== cAMP-dependent protein kinase type I regulatory subunit (Pka-R1), Drosophila melanogaster [P16905] ==

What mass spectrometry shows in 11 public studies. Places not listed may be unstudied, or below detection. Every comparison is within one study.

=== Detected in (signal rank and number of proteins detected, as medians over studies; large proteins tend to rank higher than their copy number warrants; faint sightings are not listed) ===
- head	#860 of 5300 (3 studies, 560 to 960)
- larva	#990 of 5100 (2 studies, 780 to 1200)
- whole body	#860 of 3100 (3 studies, 700 to 1200)
- prepupa	#1700 of 6900 (1 study)
- flight muscle	#1200 of 2200 (1 study)
- testis	#2900 of 5700 (1 study)

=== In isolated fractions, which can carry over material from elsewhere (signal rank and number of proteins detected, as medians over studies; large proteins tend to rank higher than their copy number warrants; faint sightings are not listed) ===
- brain, mitochondria	#560 of 2000 (1 study)

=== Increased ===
- indirect flight muscles of adult Drosophila melanogaster | salm knockdown vs wild type | 8.1-fold (n=2)

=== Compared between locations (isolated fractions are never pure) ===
- Drosophila melanogaster | jump muscle vs flight muscle | 4.2-fold higher (n=2)